== Matrix metalloproteinase-19 (MMP19), Homo sapiens [Q99542] ==

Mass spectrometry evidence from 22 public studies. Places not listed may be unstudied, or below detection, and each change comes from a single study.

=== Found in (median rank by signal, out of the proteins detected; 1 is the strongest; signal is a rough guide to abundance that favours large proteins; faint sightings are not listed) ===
outer annulus fibrosus: #740 of 1500 (1 study)
amniotic fluid: #910 of 1700 (2 studies, 750 to 1100)
surgical drain fluid: #1100 of 1700 (1 study)
sonicate fluid: #1400 of 2700 (1 study)
carotid atherosclerotic plaque: #1800 of 4400 (1 study)
amnion: #1300 of 2100 (1 study)
colon goblet cells: #2700 of 6800 (1 study)
microglia: #2800 of 7200 (1 study)
transplanted colon organoids: #2700 of 6700 (1 study)
aortic valve: #2300 of 3800 (1 study)
SUM159PT cells: #3600 of 6400 (1 study)
THP-1 macrophages: #3900 of 7100 (1 study)
lung: #4600 of 8800 (3 studies, 2000 to 7400)
THP-1 macrophages (Homo sapiens with Vaccinia virus): #4900 of 7200 (1 study)

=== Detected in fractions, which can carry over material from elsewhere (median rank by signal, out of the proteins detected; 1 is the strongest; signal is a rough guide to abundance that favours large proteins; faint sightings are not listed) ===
cerebrospinal fluid, bead-enriched fraction: #140 of 1500 (1 study)
lung, extracellular matrix: #90 of 320 (1 study)
WI-26 fibroblasts, culture medium: #310 of 2000 (1 study)

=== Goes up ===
chondrocytes freshly isolated from knee cartilage of people with osteoarthritis | high-grade (degraded) vs low-grade (intact) cartilage from the same patients | 1.4× (n=68)

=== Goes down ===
extracellular vesicles isolated from human amniotic fluid | term vs second trimester gestation | 3.9× (n=6)
conditioned medium of human LX-2 hepatic stellate cell line | TGF-β1 vs untreated | 1.7× (n=4)
in vitro differentiated human SGBS adipocytes | 10 µM TCBPA vs DMSO (8 days) | 2× (n=4)
sonicate fluid from arthroplasty components removed at revision surgery from people | periprosthetic joint infection vs non-infectious arthroplasty failure | 2.2× (n=24)
postoperative abdominal drain fluid from patients after pancreatic surgery | postoperative leakage vs no leakage, day 1 after surgery | 2× (n=14)
postoperative abdominal drain fluid from patients after pancreatic surgery | postoperative leakage vs no leakage, day 3 after surgery | 1.9× (n=14)
PMA-differentiated human THP-1 macrophages | MVA infection (4 h) vs mock-infected (4 h) | 1.6× (n=2)
PMA-differentiated human THP-1 macrophages | MVA infection (12 h) vs mock-infected (12 h) | 1.3× (n=2)